# Arabidopsis thaliana Serine/threonine-protein phosphatase 2A 65 kDa regulatory subunit A beta isoform (PP2AA2) [Q38950]

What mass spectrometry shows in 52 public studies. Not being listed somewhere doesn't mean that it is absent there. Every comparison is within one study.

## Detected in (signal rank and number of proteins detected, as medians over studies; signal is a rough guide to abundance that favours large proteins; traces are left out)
  cell suspension culture: #410 of 4800 (1 study)
  dry seed: #440 of 2800 (1 study)
  seed: #680 of 4400 (2 studies, 660 to 700)
  leaf epidermis: #630 of 3700 (1 study)
  cultured cells: #720 of 3500 (3 studies, 530 to 1000)
  leaf epidermis (Arabidopsis thaliana with Fusarium graminearum): #740 of 3600 (1 study)
  mature pollen: #870 of 3700 (1 study)
  whole plant: #970 of 4600 (5 studies, 700 to 2700)
  root: #1000 of 4800 (7 studies, 410 to 1500)
  seedling: #1500 of 4000 (15 studies, middle half 1300 to 2000)
  shoot: #1600 of 4400 (5 studies, 800 to 1900)
  seedling (Arabidopsis thaliana with Actinacidiphila cocklensis): #1200 of 2400 (1 study)
  seedling (Arabidopsis thaliana with Actinacidiphila bryophytorum): #1200 of 2400 (1 study)
  leaf: #1400 of 3200 (6 studies, 780 to 1800)
  rosette: #1700 of 3100 (4 studies, 520 to 2300)

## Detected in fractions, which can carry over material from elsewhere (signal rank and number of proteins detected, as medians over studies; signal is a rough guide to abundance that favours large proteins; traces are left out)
  cell suspension culture, soluble fraction: #280 of 6000 (1 study)
  seed, polysomes: #650 of 5300 (1 study)
  cotyledon, soluble fraction: #430 of 1800 (1 study)
  seed, monosomes: #920 of 6300 (1 study)
  inflorescence, nuclei-enriched extract: #720 of 3200 (1 study)
  root, plasma membrane: #1300 of 4800 (1 study)

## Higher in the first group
  72 h white light vs 0 h (etiolated) — whole seedlings of Arabidopsis thaliana Col-0 grown 3 days in the dark — 1.6-fold (n=3)
  96 h white light vs 0 h (etiolated) — whole seedlings of Arabidopsis thaliana Col-0 grown 3 days in the dark — 1.7-fold (n=3)
  nitrogen starvation vs control with nitrogen — Arabidopsis thaliana Col-0 plants — 1.5-fold (n=4)
  nitrogen starvation vs control with nitrogen, in atg7 knockout — Arabidopsis thaliana plants — 1.7-fold (n=4)
  nitrogen starvation vs control with nitrogen, in atg8 nine-gene mutant — Arabidopsis thaliana plants — 1.7-fold (n=4)

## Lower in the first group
  imbibed (48 h) vs after-ripened seeds, monosomal fraction — seeds of Arabidopsis thaliana accession Cvi-0 — 1.7-fold (n=3)

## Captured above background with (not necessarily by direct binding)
  YFP-RH3 pull-down vs untransformed control, Pst DC3000 (HopZ1a) inoculated — anti-GFP pull-downs from leaves of adult Arabidopsis thaliana plants inoculated with Pseudomonas syringae pv. tomato DC3000 (HopZ1a) — quantified only in RH3 HopZ1a (n=3)
  SWP73A-YFP pull-down vs YFP-only control — anti-GFP pull-downs from three-week-old Arabidopsis thaliana plants — quantified only in SWP73A bait (n=6)
  SWP73B-YFP pull-down vs YFP-only control — anti-GFP pull-downs from three-week-old Arabidopsis thaliana plants — quantified only in SWP73B bait (n=6)
  SWI3D-YFP pull-down vs YFP-only control — anti-GFP pull-downs from three-week-old Arabidopsis thaliana plants — quantified only in SWI3D bait (n=3)